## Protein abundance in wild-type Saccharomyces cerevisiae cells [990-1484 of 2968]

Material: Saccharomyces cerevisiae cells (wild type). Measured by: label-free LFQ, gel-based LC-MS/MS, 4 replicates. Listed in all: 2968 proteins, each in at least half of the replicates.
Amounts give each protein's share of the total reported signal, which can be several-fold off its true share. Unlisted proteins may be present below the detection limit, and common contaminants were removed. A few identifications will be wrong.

gene,amount (ppm)
BLM10,85
CIR2,85
GTT1,85
TRL1,84
IFA38,84
RFS1,84
MET10,84
DPL1,84
LSM7,84
CNS1,84
TSR1,84
BET4,84
EMC2,83
NUP192,83
RIX7,83
PTC3,83
MSN5,82
AOS1,82
NHP2,82
ARC18,82
RPO26,82
GIM5,82
RIM1,82
NTH1,82
MDM38,81
PRP6,81
LHP1,81
DPH5,81
UFD4,81
RPN10,81
NMD3,81
YAR1,81
TRM2,81
UBP15,81
LYS21,81
HOG1,80
EBP2,80
RPC82,80
TRP4,80
YKR018C,79
NUP1,79
NUP57,79
BDF1,79
HFD1,79
VPS4,79
HIS5,79
EMC1,79
UBP12,79
RIX1,79
NUP60,79
SMT3,79
RET1,79
ATP17,79
APL5,78
DDP1,78
YCP4,78
PHB1,78
THO2,78
DRS1,78
YVH1,78
ENT3,77
CHS3,77
VPS74,77
RLF2,77
SUR2,77
RTG2,77
MET14,77
CPA1,77
ECM1,77
MPD2,76
NSA2,76
SPN1,76
UTR4,76
BPL1,76
CAP2,76
SSB2,75
AMS1,75
SEC62,75
MHP1,75
BFR2,75
DIP2,74
RRP6,74
KTR3,74
NOT3,74
PHB2,74
TDA3,74
BMS1,74
MET12,74
NAM7,74
IPI3,74
CMK2,73
DPH2,73
AFG2,73
GIS2,73
TRM112,73
REX4,73
ROT2,73
PRE4,73
ZTA1,73
CAF20,73
KKQ8,72
VPS72,72
DUS3,72
YPT31,72
SOP4,72
SDO1,72
NIP7,72
TFA2,72
CBC2,71
NOP14,71
YBR053C,71
MET18,71
SNF4,71
YGL039W,71
NOP12,71
NUP145,70
MCM6,70
YPR172W,70
GEA2,70
SVL3,70
RRP7,70
BRE5,70
TAN1,69
ARO10,69
BI4,69
DID2,69
NAB2,69
DST1,68
AIM7,68
CET1,68
ISD11,68
RSC9,68
SBH1,68
RAP1,67
BRE1,67
DOP1,67
FRE1,67
PAF1,67
NIC96,67
GLC7,67
AIM6,67
FAA3,67
EXG1,66
GDH2,66
SHB17,66
MMS2,66
YKL100C,66
YPR127W,66
RBK1,65
MCM3,65
ELP3,65
GIR2,65
EMC5,65
ABF1,65
TOR1,65
CDC28,65
CEX1,65
DOG2/DOG1,65
IST2,65
RPB4,64
PMT1,64
URB2,64
ISN1,64
IXR1,64
GUT2,64
GIN4,64
NDI1,63
ERG4,63
TY1B-BL,63
MKT1,63
PMC1,63
HBS1,63
COY1,63
PAM16,63
TAE1,63
RFC2,63
LSB3,63
CDC73,63
SMC3,62
NOP10,62
CKI1,62
MEF1,62
BUD20,62
YSA1,62
SNU114,62
OCH1,62
HSP31,62
RSC4,62
YME1,62
UME1,62
INP52,62
RER1,61
GIM3,61
RRP43,61
PPH22,61
HIS6,61
APL4,61
MDM20,61
FRA1,61
DBP8,61
RPB8,60
BRO1,60
DJP1,60
FAT1,60
CMK1,59
ANP1,59
TRM732,59
SPE2,59
VID27,59
CDC10,59
CEG1,59
YLR118C,59
GET2,59
SNC2,59
DBP3,59
RLP24,59
BCP1,59
YDL086W,59
TAF12,59
RSA4,59
KRE5,59
KAP104,58
ERP4,58
PHO86,58
KEL1,58
EMP70,58
FOL1,58
CMD1,58
KTR4,58
NUP82,58
UTP7,58
ERG2,57
YML079W,57
MGM1,57
YIR035C,57
GCD1,57
CHS5,57
POM152,57
RRB1,57
SUC2,57
UTP9,57
NOC4,57
YIM1,57
POL2,57
VMA6,56
LOC1,56
ARP4,56
KTI12,56
APD1,56
RIA1,56
UTP18,56
MRPL3,56
RSC3,56
LCP5,56
MSS51,56
MSC6,56
DCP2,56
YRB2,56
DUG2,56
RFA2,56
ARE2,56
YGR111W,56
ALG2,55
TWF1,55
NOP15,55
RNQ1,55
GNP1,55
TRX3,55
END3,55
SMI1,55
RIC1,55
FUN30,55
RIM11,55
UBR1,55
EFM1,55
CKA1,54
ECM16,54
NFU1,54
TFS1,54
TRZ1,54
MAS1,54
PLP2,53
RPN13,53
DYN2,53
APL6,53
NSE3,53
LSB1,53
XKS1,53
DPH6,53
NRD1,53
OST1,53
AVL9,53
PTC7,53
CAF16,53
CDC11,53
HAM1,53
RDL1,53
SEH1,53
LTP1,53
DDI1,52
PFY1,52
DTD1,52
OSH6,52
NUP157,52
NOC3,52
MAK5,52
MRPL22,52
INM1,52
BNI1,52
NPL4,52
MLP2,52
SPA2,51
PGC1,51
TDA10,51
TYW1,51
TRA1,51
NFS1,51
HOC1,51
PRS2,51
AIM41,51
RFC4,51
YME2,51
NAB6,51
UTP13,51
GAD1,50
RFC1,50
CYB5,50
COQ5,50
RSC30,50
BZZ1,50
CCA1,50
NOP16,50
DOT5,50
ATP20,50
BOS1,50
AKR1,50
PHO85,49
DBP6,49
ALB1,49
CMP2,49
RNA14,49
YJU3,49
TYR1,49
PHO8,49
PBR1,49
DUS1,49
UTP21,49
COX6,49
TOP1,49
ADD66,49
BGL2,49
PSP2,49
GCD10,49
CKB1,48
SSF1,48
YGR130C,48
CPR7,48
URB1,48
YMR074C,48
LCB1,48
PAP1,48
RKM1,48
RPT3,48
UBX2,48
RIB5,48
ARP9,48
YHI9,48
YOR283W,48
HEL2,47
PBP4,47
NSG1,47
EHD3,47
YET1,47
GOR1,47
YGK1,47
REP1,47
OSM1,46
ENP2,46
PBP1,46
SLT2,46
ASF1,46
PRI1,46
GPT2,46
SOF1,46
TED1,46
ERG25,46
SPT15,46
YLH47,46
SSO2,46
PEX11,46
RTT103,46
MRPL23,46
CKB2,46
TFG1,46
SAS10,46
RHO3,46
PDR17,46
CCR4,46
SRP21,46
UTP25,46
TPK2,45
RAI1,45
YBR137W,45
NET1,45
YBL055C,45
SCS7,45
ESF2,45
PRP8,45
TAF6,45
TRM7,45
LEC1,45
NUP85,45
ABD1,45
YTA12,45
SFB2,45
EMP24,44
REH1,44
NUP100,44
SEC8,44
LOS1,44
CHD1,44
HEM14,44
UBP1,44
SNF7,44
MTR10,44
PDS5,44
NPC2,44
RNH70,43
RFC3,43
ALG11,43
NOB1,43
YJR096W,43
SWH1,43
PIS1,43
MGM101,43
LIP1,43
TIM23,43
NOP9,43
TCD2,43
SLX9,43
"ARG5,6",43
OM45,43
MPP10,43
TMA64,43
CYC1,43
ATP18,42
SHE3,42
RSM23,42
PUP3,42
UNG1,42
UTP15,42
EMC4,42
TMA16,42
SRP14,42
GCN3,42
GCD7,42
CTF4,42
SSP120,42
BRR2,42
NOP53,41
HSM3,41
RKM4,41
BET3,41
SAP155,41
GSY1,41
PFF1,41
YPK1,41
VPS21,41
EFM5,41
GRX7,41
LSM1,41
PET10,41
TAF5,41
DDR48,41
ARH1,40
SRO7,40
IRR1,40
RCL1,40
TFG2,40
RRP45,40
SMM1,40
GBP2,40
RPC53,40
VPS45,40
NPL6,40
ARG8,40
SDS23,40
SMD2,40
MRP1,40
RPA34,40
SGV1,39
RDI1,39
MDJ1,39
VPS27,39
YGL185C,39